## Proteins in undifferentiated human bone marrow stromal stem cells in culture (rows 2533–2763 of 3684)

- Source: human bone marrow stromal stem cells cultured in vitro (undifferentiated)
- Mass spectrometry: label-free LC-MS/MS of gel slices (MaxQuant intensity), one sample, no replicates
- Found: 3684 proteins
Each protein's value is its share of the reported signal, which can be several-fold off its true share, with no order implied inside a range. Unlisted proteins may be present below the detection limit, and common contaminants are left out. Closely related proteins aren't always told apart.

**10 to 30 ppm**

- ADK
- AP5Z1
- ARL2
- C12orf57
- C8orf33
- CCDC90B
- CDH11
- CLPB
- CRKL
- CWC15
- ERH
- FAHD2A/FAHD2B
- GNPDA1
- HERC2
- IRF2BPL
- IST1
- KDM1A
- KEAP1
- LEMD2
- LYPLA1
- METTL1
- METTL13
- MICU1
- MOCS2
- MRPL1
- MRPL22
- MTMR6
- NAXD
- NDUFS8
- NEDD8
- NFIA/NFIC
- NFKB1
- PLCD1
- PON2
- PRIM2
- RAP2C
- RBM8A
- RPA2
- RRM2B
- SEC13
- SLC38A2
- SMYD5
- SNAP29
- SRSF5
- TARS2
- TES
- TMEM126A
- TMEM14C
- TOLLIP
- TUBG2/TUBG1
- UBE2H
- VAMP2
- WDR82

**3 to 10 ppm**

- AAK1
- AAMP
- ACBD5
- ACOT13
- ADAM9
- AGA
- AGFG1
- AIDA
- ALDH16A1
- ALDH1L1
- ANXA4
- AP3M1
- APOOL
- ATG101
- ATP6V1G1
- BCAT2
- BCL2L12
- BICD1
- BNIP1
- BOLA2
- BRAT1
- BTAF1
- BYSL
- CAV2
- CCDC80
- CCDC88A
- CCZ1/CCZ1B
- CD47
- CDC16
- CDC23
- CEMIP2
- CIAPIN1
- CNN1
- COG2
- COG8
- COL8A1
- COMMD2
- COMMD7
- COMMD8
- CRYZL1
- CSK
- DAGLB
- DARS2
- DCTN5
- DCTN6
- DDT/DDTL
- DERA
- DHRS7B
- DHX57
- DOCK6
- DUS3L
- EIF2B2
- EIF2D
- ENOPH1
- EPHA5/EPHA3
- EXOSC5
- FADS2
- FAM177A1
- FANCI
- FKBP14
- GATAD2B
- GGA1
- GINS4
- GNG12
- GPR89A/GPR89B
- GSTM2
- HDDC2
- HEATR3
- HEG1
- HIGD1A
- HINT2
- HPF1
- IFT27
- IGBP1
- ISOC1
- ISOC2
- ITPRIP
- JAK1
- KCTD5
- KIDINS220
- LAMTOR2
- LAMTOR5
- LARP4B
- LPCAT1
- LPP
- LRRC8A
- LZIC
- MAP2K3
- MAP3K20
- MCTS1
- MED12
- MEMO1
- MEST
- MIPEP
- MKI67
- MRPL18
- MRPL39
- MRPS31
- MRTO4
- MTA1/MTA3
- NAPRT
- NDUFA11
- NDUFA7
- NDUFS6
- NENF
- NIT1
- NMI
- NOA1
- NOC2L
- NOP9
- NQO2
- NT5C
- OCIAD2
- PDGFRA
- PEX19
- PFDN2
- PHLDB1
- PKD2
- PLCH1
- PLGRKT
- PLXNA1
- POLDIP2
- POLDIP3
- PPA2
- PPIP5K2
- PPP1R21
- PPP1R9B
- PPP4R3A
- PPP6C
- PRKACB
- PRKCD
- PRKD1
- PRMT3
- PRPSAP2
- PTRH2
- RAB31
- RAD23A
- RBM12
- REEP3
- RET
- REXO2
- RIF1
- RMDN3
- RPP30
- S100A16
- SAMD9
- SAMM50
- SCO2
- SCYL2
- SEPTIN8
- SF3A2
- SIAE
- SIL1
- SNAPIN
- SNU13
- SNX8
- SORBS3
- SPTLC2
- SRA1
- SSRP1
- STXBP5
- SYNJ2BP
- TBK1
- TFB1M
- TIGAR
- TMEM245
- TOR1B
- TP53RK
- TRIM3
- TRIM56
- U2AF1
- UBQLN2
- WASHC3
- WFS1
- YES1
- YIPF4
- ZFP91
- ZNFX1